Iron-sulfur clusters transporter ATM1, mitochondrial (ATM1) in Saccharomyces cerevisiae

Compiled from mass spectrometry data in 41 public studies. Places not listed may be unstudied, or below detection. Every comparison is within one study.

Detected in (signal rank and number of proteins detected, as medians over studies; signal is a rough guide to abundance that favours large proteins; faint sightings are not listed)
cultured cells | no. 2000 of 3800 (32 studies, middle half 1500 to 2300)
colonies | no. 1600 of 2500 (1 study)

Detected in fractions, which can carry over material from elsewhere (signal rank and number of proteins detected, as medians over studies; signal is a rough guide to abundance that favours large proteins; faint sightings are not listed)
cultured cells, carbonate-washed membranes | no. 590 of 2900 (1 study)
cultured cells, mitochondria | no. 620 of 2600 (5 studies, 200 to 870)
cultured cells, insoluble fraction | no. 730 of 3300 (1 study)
cultured cells, vacuolar membrane | no. 670 of 2600 (1 study)
cultured cells, 3,000 g pellet | no. 900 of 3900 (1 study)
cultured cells, 1,000 g pellet | no. 1000 of 3900 (1 study)

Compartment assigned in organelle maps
mitochondrion | yeast cells

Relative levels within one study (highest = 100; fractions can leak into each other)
fractions of cultured cells: carbonate-washed membranes 100, ER membranes, Rtn1 immunoisolation 76, crude membranes 45, whole 36
fractions of cultured cells: 3,000 g pellet 100, 1,000 g pellet 93, 6,000 g pellet 31, 78,000 g pellet 27, down to 12,000 g pellet 1

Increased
ethanol vs glucose as carbon source, wild type [Saccharomyces cerevisiae cells]: 2.1x (n=4)

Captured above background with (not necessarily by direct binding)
Utp18-GFP pull-down vs GFP alone, both with empty vector [GFP-Trap pull-downs from baker's yeast cells]: quantified only in Utp18 ev (n=4)

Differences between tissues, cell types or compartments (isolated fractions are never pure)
Elo3-isolated ER membranes vs whole cell lysate [Saccharomyces cerevisiae cells expressing Elo3 bait grown in SCD complete medium]: 3.7x higher (n=3)
Rtn1-isolated ER membranes vs whole cell lysate [Saccharomyces cerevisiae cells expressing Rtn1 bait grown in SCD complete medium]: 3.7x higher (n=3)